== YGR201C Putative elongation factor 1 gamma homolog in Saccharomyces cerevisiae ==

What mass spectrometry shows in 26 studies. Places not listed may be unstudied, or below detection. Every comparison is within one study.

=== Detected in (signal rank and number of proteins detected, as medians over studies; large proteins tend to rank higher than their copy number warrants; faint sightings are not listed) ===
* cultured cells; no. 1300 of 3300 (18 studies, middle half 930 to 1800)
* colonies; no. 1500 of 2500 (1 study)

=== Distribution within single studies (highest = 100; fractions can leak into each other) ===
* fractions of cultured cells: 50 kDa filter retentate 100, 100 kDa filter retentate 23

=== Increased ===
* tunicamycin (4 h) vs untreated [wild-type Saccharomyces cerevisiae cells grown in SCD medium]: quantified only in WT tunicamycin 4 h (n=4)
* tunicamycin (4 h) vs untreated, in rpn4 deletion cells [wild-type Saccharomyces cerevisiae cells grown in SCD medium]: 8.9× (n=4)
* ups1Δ vs wild type [Saccharomyces cerevisiae cells grown in synthetic complete glucose medium]: 4.4× (n=4)
* 2 h glycerol at 37°C vs glucose, wild type [Saccharomyces cerevisiae BY4741 cells]: 2.6× (n=4)
* desiccated and rehydrated soluble fraction vs total lysate [clarified lysate of Saccharomyces cerevisiae BY4742 cells from log-phase culture]: 1.8× (n=3)
* ethanol vs glucose as carbon source, wild type [Saccharomyces cerevisiae cells]: quantified only in WT ethanol (n=4)
* PSD1 overexpression import stress vs no stress [whole-cell lysates of W303 yeast expressing V5-Pdr3]: 1.6× (n=3)
* prior heat shock vs no heat shock, 1 h glucose starvation [haploid Saccharomyces cerevisiae cells grown in SCD medium]: 4.5× (n=4)
* prior heat shock vs no heat shock, 20 h glucose starvation [haploid Saccharomyces cerevisiae cells grown in SCD medium]: 3.1× (n=4)
* prior heat shock vs no heat shock, 1 h glucose starvation with antimycin A [haploid Saccharomyces cerevisiae cells grown in SCD medium]: 3.5× (n=4)

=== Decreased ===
* 2 h recovery vs YPE growth, wild type [Saccharomyces cerevisiae cells]: 1.6× (n=3)
* pho81 deletion vs wild type, both under phosphate starvation [Saccharomyces cerevisiae W303-derived yeast cells]: 3.8× (n=3)
* atg13 pho81 double deletion vs wild type, both under phosphate starvation [Saccharomyces cerevisiae W303-derived yeast cells]: 3.7× (n=3)
* atg13 deletion vs wild type, both under nitrogen starvation [Saccharomyces cerevisiae W303-derived yeast cells]: 3.2× (n=3)
* atg13 pho81 double deletion vs wild type, both under nitrogen starvation [Saccharomyces cerevisiae W303-derived yeast cells]: 2.4× (n=3)
* oleate vs glucose as carbon source [whole cells of Saccharomyces cerevisiae strain BY4741]: 1.6× (n=4)